Phagosome lumen proximity labeling with HRP-coated versus BSA-coated beads in immortalized mouse bone marrow-derived macrophages

Immortalized mouse bone marrow-derived macrophages ingested beads coated with horseradish peroxidase (HRP), and the phagosomes matured for about half an hour. A brief pulse of hydrogen peroxide then let HRP turn alkyne phenol into short-lived radicals that tag proteins inside the phagosome lumen. Tagged proteins were clicked to biotin and captured on streptavidin. Beads coated with BSA and no HRP went through the same steps, so proteins recovered from them show background binding rather than labeling.

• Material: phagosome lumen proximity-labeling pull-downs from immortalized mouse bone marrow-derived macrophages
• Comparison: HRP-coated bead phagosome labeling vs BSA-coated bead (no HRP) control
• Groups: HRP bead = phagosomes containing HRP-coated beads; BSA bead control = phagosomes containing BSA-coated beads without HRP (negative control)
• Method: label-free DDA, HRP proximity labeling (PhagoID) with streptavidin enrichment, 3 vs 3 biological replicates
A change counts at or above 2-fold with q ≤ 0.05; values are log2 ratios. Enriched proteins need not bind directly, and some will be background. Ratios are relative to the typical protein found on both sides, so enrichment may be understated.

Of 1525 proteins tested, 22 were enriched.

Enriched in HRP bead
• Lamp1 [P11438]  +3.5, 3/3 agree, q=0.02
• Ctsa [P16675]  +2.5, 3/3 agree, q=0.03
• Gpnmb [Q99P91]  +2.0, 3/3 agree, q=0.02
• Ctsd [P18242]  +2.0, 3/3 agree, q=0.05
• Ctsz [Q9WUU7]  +1.9, 3/3 agree, q=0.05
• Sf3a2 [Q62203]  +1.0, 3/3 agree, q=0.04

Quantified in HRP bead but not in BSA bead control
• Lamp2 [P17047]  3/3 replicates
• Myh14 [Q6URW6]  3/3 replicates
• Ppt1 [O88531]  3/3 replicates
• Wnk1 [P83741]  3/3 replicates
• Exosc7 [Q9D0M0]  3/3 replicates
• Ctsc [P97821]  3/3 replicates
• Creg1 [O88668]  3/3 replicates
• Derl1 [Q99J56]  3/3 replicates
• Tmem205 [Q91XE8]  3/3 replicates
• Sf3b4 [Q8QZY9]  3/3 replicates
• Gns [Q8BFR4]  3/3 replicates
• Glb1 [P23780]  3/3 replicates
• Ifi30 [Q9ESY9]  3/3 replicates
• Plbd2 [Q3TCN2]  3/3 replicates
• Man2b1 [O09159]  3/3 replicates
• Kcnab2 [P62482]  3/3 replicates

Proteins enriched by HRP labeling are dominated by lysosomal membrane proteins (LAMP1, LAMP2, TMEM205) and lumenal enzymes (cathepsins A, C, D and Z, PPT1, GNS, GLB1, CREG1, and the thiol reductase IFI30), as expected for a phagosome fusing with lysosomes. A few nuclear splicing and RNA-processing proteins also rise, in line with the unexpected non-lysosomal contributors this labeling approach picks up.